== Protein content of synaptoneurosomes from post-mortem human motor and prefrontal cortex in ALS and controls (1 to 206 of 5375) ==

Synaptoneurosomes are resealed presynaptic terminals and postsynaptic spines, often with attached glial processes. They were isolated by filtration and low-speed centrifugation from fresh-frozen primary motor cortex (BA4) and dorsolateral prefrontal cortex (BA9) of people with amyotrophic lateral sclerosis and of neurologically normal controls. Protein from individual donors was pooled by brain region, diagnosis, cognitive status and C9ORF72 repeat-expansion status. This ranking draws on all of these pools together.

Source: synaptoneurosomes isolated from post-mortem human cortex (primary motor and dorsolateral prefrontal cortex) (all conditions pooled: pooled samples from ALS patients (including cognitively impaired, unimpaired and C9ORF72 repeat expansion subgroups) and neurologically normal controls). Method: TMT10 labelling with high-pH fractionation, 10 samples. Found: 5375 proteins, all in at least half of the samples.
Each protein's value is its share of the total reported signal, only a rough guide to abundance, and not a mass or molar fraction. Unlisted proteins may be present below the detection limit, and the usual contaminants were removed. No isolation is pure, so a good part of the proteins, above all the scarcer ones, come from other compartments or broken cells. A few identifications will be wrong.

rank	gene_name	name	abundance (%)	annotated_in
1	SPTAN1	Spectrin alpha chain, non-erythrocytic 1	0.74	cytoplasm and cytoskeleton
2	SPTBN1	Spectrin beta chain, non-erythrocytic 1	0.66	cytoplasm and cytoskeleton
3	TUBA1A	Tubulin alpha-1A chain	0.55	cytoplasm and cytoskeleton
4	CNP	2',3'-cyclic-nucleotide 3'-phosphodiesterase	0.53	membrane and melanosome
5	DYNC1H1	Cytoplasmic dynein 1 heavy chain 1	0.51	cytoplasm and cytoskeleton
6	TUBB2A	Tubulin beta-2A chain	0.51	cytoplasm and cytoskeleton
7	PLEC	Plectin	0.48	cytoplasm and cytoskeleton
8	PLP1	Myelin proteolipid protein	0.45	cell membrane and myelin membrane
9	CLTC	Clathrin heavy chain 1	0.41	cytoplasmic vesicle membrane and membrane
10	ACTB	Actin, cytoplasmic 1	0.4	cytoplasm and cytoskeleton
11	STXBP1	Syntaxin-binding protein 1	0.38	cytoplasm and cytosol
12	MBP	Myelin basic protein	0.38	myelin membrane and nucleus
13	ATP1A2	Sodium/potassium-transporting ATPase subunit alpha-2	0.37	membrane and cell membrane
14	ATP5F1A	ATP synthase F(1) complex subunit alpha, mitochondrial	0.36	mitochondrion and cell membrane
15	HK1	Hexokinase-1	0.36	mitochondrion and cytoplasm
16	GAPDH	Glyceraldehyde-3-phosphate dehydrogenase	0.34	cytoplasm and cytosol
17	ANK2	Ankyrin-2	0.33	cytoplasm and cytoskeleton
18	MAP1B	Microtubule-associated protein 1B	0.29	cytoplasm and cytoskeleton
19	DPYSL2	Dihydropyrimidinase-related protein 2	0.29	cytoplasm and cytosol
20	ATP5F1B	ATP synthase F(1) complex subunit beta, mitochondrial	0.29	mitochondrion
21	NSF	Vesicle-fusing ATPase	0.28	cytoplasm
22	DNM1	Dynamin-1	0.28	cell membrane and membrane
23	PKM	Pyruvate kinase PKM	0.27	cytoplasm and nucleus
24	ATP1A1	Sodium/potassium-transporting ATPase subunit alpha-1	0.26	cell membrane and basolateral cell membrane
25	NEFM	Neurofilament medium polypeptide	0.24	cytoplasm and cytoskeleton
26	BASP1	Brain acid soluble protein 1	0.24	cell membrane and cell projection
27	CKB	Creatine kinase B-type	0.24	cytoplasm and cytosol
28	YWHAE	14-3-3 protein epsilon	0.23	nucleus and cytoplasm
29	ATP1A3	Sodium/potassium-transporting ATPase subunit alpha-3	0.23	cell membrane
30	HSP90AA1	Heat shock protein HSP 90-alpha	0.23	nucleus and cytoplasm
31	ANXA6	Annexin A6	0.23	cytoplasm and melanosome
32	NCAM1	Neural cell adhesion molecule 1	0.22	cell membrane and secreted
33	GOT2	Aspartate aminotransferase, mitochondrial	0.21	mitochondrion and cell membrane
34	MYO5A	Unconventional myosin-Va	0.21	
35	MAP2	Microtubule-associated protein 2	0.21	cytoplasm and cytoskeleton
36	MAP1A	Microtubule-associated protein 1A	0.21	cytoplasm and cytoskeleton
37	MYH10	Myosin-10	0.21	cell projection and lamellipodium
38	GNAO1	Guanine nucleotide-binding protein G(o) subunit alpha	0.21	cell membrane and membrane
39	ATP2B2	Plasma membrane calcium-transporting ATPase 2	0.21	cell membrane and synapse
40	MDH2	Malate dehydrogenase, mitochondrial	0.21	mitochondrion
41	GFAP	Glial fibrillary acidic protein	0.2	cytoplasm
42	MACF1	Microtubule-actin cross-linking factor 1, isoforms 1/2/3/4/5	0.2	cytoplasm and cytoskeleton
43	ATP6V1A	V-type proton ATPase catalytic subunit A	0.2	cytoplasm and cytosol
44	HSPD1	60 kDa heat shock protein, mitochondrial	0.2	mitochondrion
45	HSPA8	Heat shock cognate 71 kDa protein	0.19	cytoplasm and melanosome
46	AP2A1	AP-2 complex subunit alpha-1	0.19	cell membrane and membrane
47	SNAP25	Synaptosomal-associated protein 25	0.19	cytoplasm and perinuclear region
48	HSPA9	Stress-70 protein, mitochondrial	0.19	mitochondrion and nucleus
49	CNTN1	Contactin-1	0.18	cell membrane
50	ACO2	Aconitate hydratase, mitochondrial	0.18	mitochondrion
51	BSN	Protein bassoon	0.18	cytoplasm and presynaptic active zone
52	HSPA2	Heat shock-related 70 kDa protein 2	0.17	cytoplasm and cytoskeleton
53	ATP1B1	Sodium/potassium-transporting ATPase subunit beta-1	0.17	cell membrane and apical cell membrane
54	SYNE1	Nesprin-1	0.17	nucleus and cytoplasm
55	AP2B1	AP-2 complex subunit beta	0.17	cell membrane and membrane
56	NNT	NAD(P) transhydrogenase, mitochondrial	0.17	mitochondrion
57	NEFL	Neurofilament light polypeptide	0.17	cell projection and axon
58	PGK1	Phosphoglycerate kinase 1	0.16	cytoplasm and cytosol
59	VDAC1	Non-selective voltage-gated ion channel VDAC1	0.16	mitochondrion and cell membrane
60	EPB41L3	Band 4.1-like protein 3	0.16	cytoplasm and cytoskeleton
61	DST	Dystonin	0.16	cytoplasm and cytoskeleton
62	SLC25A6	ADP/ATP translocase 3	0.16	mitochondrion and membrane
63	ALDOA	Fructose-bisphosphate aldolase A	0.16	cytoplasm and myofibril
64	TUBB4A	Tubulin beta-4A chain	0.16	cytoplasm and cytoskeleton
65	IMMT	MICOS complex subunit MIC60	0.16	mitochondrion
66	TLN2	Talin-2	0.15	cytoplasm and cell junction
67	SYT1	Synaptotagmin-1	0.15	cytoplasmic vesicle and secretory vesicle membrane
68	GLUD1	Glutamate dehydrogenase 1, mitochondrial	0.15	mitochondrion and endoplasmic reticulum
69	VSNL1	Visinin-like protein 1	0.15	
70	NDUFS1	NADH-ubiquinone oxidoreductase 75 kDa subunit, mitochondrial	0.15	mitochondrion
71	SYN1	Synapsin-1	0.15	synapse and Golgi
72	TUBB3	Tubulin beta-3 chain	0.15	cytoplasm and cytoskeleton
73	ATP2A2	Sarcoplasmic/endoplasmic reticulum calcium ATPase 2	0.15	endoplasmic reticulum and sarcoplasmic reticulum membrane
74	SLC25A3	Solute carrier family 25 member 3	0.14	mitochondrion
75	HBB	Hemoglobin subunit beta	0.14	
76	LDHB	L-lactate dehydrogenase B chain	0.14	cytoplasm and mitochondrion
77	GAP43	Neuromodulin	0.14	cell membrane and cell projection
78	IDH2	Isocitrate dehydrogenase [NADP], mitochondrial	0.13	mitochondrion
79	ENO1	Alpha-enolase	0.13	cytoplasm and cell membrane
80	STX1B	Syntaxin-1B	0.13	membrane and nucleus
81	PCLO	Protein piccolo	0.13	presynaptic active zone
82	CAMK2B	Calcium/calmodulin-dependent protein kinase type II subunit beta	0.13	cytoplasm and cytoskeleton
83	EPB41L1	Band 4.1-like protein 1	0.13	cytoplasm and cytoskeleton
84	LRPPRC	Leucine-rich PPR motif-containing protein, mitochondrial	0.13	mitochondrion and nucleus
85	OPA1	Dynamin-like GTPase OPA1, mitochondrial	0.13	mitochondrion
86	ATP6V0A1	V-type proton ATPase 116 kDa subunit a 1	0.13	cytoplasmic vesicle and clathrin-coated vesicle membrane
87	SPTBN2	Spectrin beta chain, non-erythrocytic 2	0.13	cytoplasm and cytoskeleton
88	DMXL2	DmX-like protein 2	0.13	cytoplasmic vesicle and secretory vesicle
89	SLC25A12	Electrogenic aspartate/glutamate antiporter SLC25A12, mitochondrial	0.13	mitochondrion
90	OXCT1	Succinyl-CoA:3-ketoacid coenzyme A transferase 1, mitochondrial	0.12	mitochondrion
91	NFASC	Neurofascin	0.12	cell membrane and cell junction
92	CRMP1	Dihydropyrimidinase-related protein 1	0.12	cytoplasm and cytoskeleton
93	SEPTIN7	Septin-7	0.12	cytoplasm and chromosome
94	GNB1	Guanine nucleotide-binding protein G(I)/G(S)/G(T) subunit beta-1	0.12	
95	YWHAZ	14-3-3 protein zeta/delta	0.12	cytoplasm and melanosome
96	ACTN4	Alpha-actinin-4	0.12	nucleus and cytoplasm
97	PYGB	Glycogen phosphorylase, brain form	0.12	
98	PPIA	Peptidyl-prolyl cis-trans isomerase A	0.12	cytoplasm and secreted
99	SH3GL2	Endophilin-A1	0.12	cytoplasm and membrane
100	CAMK2A	Calcium/calmodulin-dependent protein kinase type II subunit alpha	0.11	synapse and postsynaptic density
101	MDH1	Malate dehydrogenase, cytoplasmic	0.11	cytoplasm and cytosol
102	OGDH	2-oxoglutarate dehydrogenase complex component E1	0.11	mitochondrion and nucleus
103	HBA1	Hemoglobin subunit alpha	0.11	
104	MYH9	Myosin-9	0.11	cytoplasm and cytoskeleton
105	RYR2	Ryanodine receptor 2	0.11	sarcoplasmic reticulum membrane
106	DLD	Dihydrolipoyl dehydrogenase, mitochondrial	0.11	mitochondrion and nucleus
107	VDAC2	Non-selective voltage-gated ion channel VDAC2	0.11	mitochondrion and membrane
108	CFL1	Cofilin-1	0.11	nucleus and cytoplasm
109	HADHA	Trifunctional enzyme subunit alpha, mitochondrial	0.11	mitochondrion
110	FASN	Fatty acid synthase	0.11	cytoplasm and melanosome
111	PFKP	ATP-dependent 6-phosphofructokinase, platelet type	0.11	cytoplasm
112	NAPB	Beta-soluble NSF attachment protein	0.11	membrane
113	CS	Citrate synthase, mitochondrial	0.11	mitochondrion
114	BIN1	Myc box-dependent-interacting protein 1	0.11	nucleus and cytoplasm
115	CNTNAP1	Contactin-associated protein 1	0.11	membrane and cell junction
116	VCAN	Versican core protein	0.11	secreted and extracellular space
117	AARS1	Alanine--tRNA ligase, cytoplasmic	0.1	cytoplasm and nucleus
118	SUCLA2	Succinate--CoA ligase [ADP-forming] subunit beta, mitochondrial	0.1	mitochondrion
119	PACSIN1	Protein kinase C and casein kinase substrate in neurons protein 1	0.1	cytoplasm and cell projection
120	SEPTIN11	Septin-11	0.1	cytoplasm and cytoskeleton
121	AKAP12	A-kinase anchor protein 12	0.1	cytoplasm and cell cortex
122	HSPA12A	Heat shock 70 kDa protein 12A	0.1	cytoplasm and nucleus
123	ATP6V1B2	V-type proton ATPase subunit B, brain isoform	0.1	apical cell membrane and melanosome
124	UQCRC2	Cytochrome b-c1 complex subunit 2, mitochondrial	0.1	mitochondrion
125	PDHA1	Pyruvate dehydrogenase E1 component subunit alpha, somatic form, mitochondrial	0.1	mitochondrion
126	ITPR1	Inositol 1,4,5-trisphosphate-gated calcium channel ITPR1	0.1	endoplasmic reticulum and cytoplasmic vesicle
127	YWHAG	14-3-3 protein gamma	0.1	cytoplasm and cytosol
128	AFG3L2	Mitochondrial inner membrane m-AAA protease component AFG3L2	0.1	mitochondrion
129	CYFIP2	Cytoplasmic FMR1-interacting protein 2	0.1	cytoplasm and nucleus
130	PSD3	PH and SEC7 domain-containing protein 3	0.099	cell membrane and cell projection
131	ACTN1	Alpha-actinin-1	0.099	cytoplasm and cytoskeleton
132	SLC25A11	Mitochondrial 2-oxoglutarate/malate carrier protein	0.098	mitochondrion
133	ATP6V1E1	V-type proton ATPase subunit E 1	0.098	apical cell membrane and cytoplasmic vesicle
134	TOMM70	Mitochondrial import receptor subunit TOM70	0.098	mitochondrion
135	CKAP5	Cytoskeleton-associated protein 5	0.098	cytoplasm and cytoskeleton
136	FTH1	Ferritin heavy chain	0.097	cytoplasm and lysosome
137	EEF2	Elongation factor 2	0.097	cytoplasm and nucleus
138	CANX	Calnexin	0.097	endoplasmic reticulum and mitochondrion
139	GPI	Glucose-6-phosphate isomerase	0.097	cytoplasm and secreted
140	AP2M1	AP-2 complex subunit mu	0.097	cell membrane and membrane
141	RTN4	Reticulon-4	0.096	endoplasmic reticulum and cell membrane
142	CCT8	T-complex protein 1 subunit theta	0.096	cytoplasm and cytoskeleton
143	HSPA4	Heat shock 70 kDa protein 4	0.096	cytoplasm
144	MYO18A	Unconventional myosin-XVIIIa	0.096	Golgi and cytoplasm
145	SYNJ1	Synaptojanin-1	0.095	cytoplasm and perinuclear region
146	TNR	Tenascin-R	0.095	secreted and extracellular space
147	TUFM	Elongation factor Tu, mitochondrial	0.095	mitochondrion
148	ENO2	Gamma-enolase	0.095	cytoplasm and cell membrane
149	HSPA1B/HSPA1A	Heat shock 70 kDa protein 1B	0.094	cytoplasm and cytoskeleton
150	NCAM2	Neural cell adhesion molecule 2	0.094	cell membrane
151	PLCB1	1-phosphatidylinositol 4,5-bisphosphate phosphodiesterase beta-1	0.094	nucleus and cytoplasm
152	CADPS	Calcium-dependent secretion activator 1	0.093	synapse and cytoplasmic vesicle
153	UCHL1	Ubiquitin carboxyl-terminal hydrolase isozyme L1	0.092	cytoplasm and endoplasmic reticulum
154	GPD2	Glycerol-3-phosphate dehydrogenase, mitochondrial	0.092	mitochondrion
155	HSP90AB1	Heat shock protein HSP 90-beta	0.092	cytoplasm and melanosome
156	ANXA5	Annexin A5	0.091	
157	COX4I1	Cytochrome c oxidase subunit 4 isoform 1, mitochondrial	0.091	mitochondrion
158	L1CAM	Neural cell adhesion molecule L1	0.091	cell membrane and cell projection
159	ALDH2	Aldehyde dehydrogenase, mitochondrial	0.09	mitochondrion
160	DCTN1	Dynactin subunit 1	0.09	cytoplasm and cytoskeleton
161	HSP90B1	Endoplasmin	0.09	endoplasmic reticulum and sarcoplasmic reticulum lumen
162	MAOB	Amine oxidase [flavin-containing] B	0.09	mitochondrion
163	PEBP1	Phosphatidylethanolamine-binding protein 1	0.09	cytoplasm
164	PHB2	Prohibitin-2	0.09	mitochondrion and cytoplasm
165	PDIA3	Protein disulfide-isomerase A3	0.089	endoplasmic reticulum and melanosome
166	CCT5	T-complex protein 1 subunit epsilon	0.089	cytoplasm and cytoskeleton
167	VCP	Transitional endoplasmic reticulum ATPase	0.088	cytoplasm and cytosol
168	VDAC3	Non-selective voltage-gated ion channel VDAC3	0.088	mitochondrion and membrane
169	EEF1A1P5/EEF1A1	Putative elongation factor 1-alpha-like 3	0.087	cytoplasm
170	FH	Fumarate hydratase, mitochondrial	0.087	mitochondrion and cytoplasm
171	PDCD6IP	Programmed cell death 6-interacting protein	0.087	cytoplasm and cytosol
172	HSPA5	Endoplasmic reticulum chaperone BiP	0.087	endoplasmic reticulum and melanosome
173	IDH3A	Isocitrate dehydrogenase [NAD] subunit alpha, mitochondrial	0.087	mitochondrion
174	CKMT1A	Creatine kinase U-type, mitochondrial	0.086	mitochondrion
175	NPEPPS	Puromycin-sensitive aminopeptidase	0.086	cytoplasm and cytosol
176	ERC2	ERC protein 2	0.086	cytoplasm and synapse
177	ATP2B1	Plasma membrane calcium-transporting ATPase 1	0.086	cell membrane and basolateral cell membrane
178	GLS	Glutaminase kidney isoform, mitochondrial	0.086	mitochondrion and cytoplasm
179	ADD2	Beta-adducin	0.085	cytoplasm and cytoskeleton
180	SBF1	Myotubularin-related protein 5	0.085	cytoplasm and perinuclear region
181	ATP8A1	Phospholipid-transporting ATPase IA	0.084	cytoplasmic vesicle and secretory vesicle
182	HSPE1	10 kDa heat shock protein, mitochondrial	0.084	mitochondrion
183	PPFIA3	Liprin-alpha-3	0.084	cytoplasm and cytoplasmic vesicle
184	GRIA2	Glutamate receptor 2	0.084	cell membrane and postsynaptic cell membrane
185	SYNGAP1	Ras/Rap GTPase-activating protein SynGAP	0.084	
186	SDHA	Succinate dehydrogenase [ubiquinone] flavoprotein subunit, mitochondrial	0.084	mitochondrion
187	ANK3	Ankyrin-3	0.084	cytoplasm and cytoskeleton
188	TKT	Transketolase	0.083	
189	CLASP2	CLIP-associating protein 2	0.083	cytoplasm and cytoskeleton
190	CTNNA2	Catenin alpha-2	0.083	cell membrane and cytoplasm
191	PTPRZ1	Receptor-type tyrosine-protein phosphatase zeta	0.083	cell membrane and secreted
192	MSN	Moesin	0.082	cell membrane and cytoplasm
193	CAND1	Cullin-associated NEDD8-dissociated protein 1	0.082	cytoplasm and nucleus
194	MAPT	Microtubule-associated protein tau	0.082	cytoplasm and cytosol
195	SRCIN1	SRC kinase signaling inhibitor 1	0.082	cytoplasm and cytoskeleton
196	AP3B2	AP-3 complex subunit beta-2	0.082	cytoplasmic vesicle and clathrin-coated vesicle membrane
197	CLDN11	Claudin-11	0.082	cell junction and tight junction
198	ATP5F1C	ATP synthase F(1) complex subunit gamma, mitochondrial	0.082	mitochondrion
199	ROCK2	Rho-associated protein kinase 2	0.082	cytoplasm and cell membrane
200	UBR4	E3 ubiquitin-protein ligase UBR4	0.081	cytoplasm and cytoskeleton
201	INA	Alpha-internexin	0.081	
202	PLXNA4	Plexin-A4	0.081	cell membrane
203	ATP5PD	ATP synthase peripheral stalk subunit d, mitochondrial	0.081	mitochondrion
204	STIP1	Stress-induced-phosphoprotein 1	0.081	cytoplasm and nucleus
205	PDHB	Pyruvate dehydrogenase E1 component subunit beta, mitochondrial	0.081	mitochondrion
206	MAP6	Microtubule-associated protein 6	0.08	cytoplasm and cytoskeleton

Values are each protein's share of total intensity, measured in pooled samples from 29 donors, not amounts from individual donors. Near the top are cytoskeletal proteins such as spectrins, tubulins and actin, together with core presynaptic machinery including STXBP1, NSF, dynamin-1, SNAP25 and bassoon. Myelin proteins (CNP, PLP1, MBP) and the astrocyte marker GFAP also rank highly. This shows the preparation is a synapse-enriched rather than a purified fraction, carrying myelin and glial material.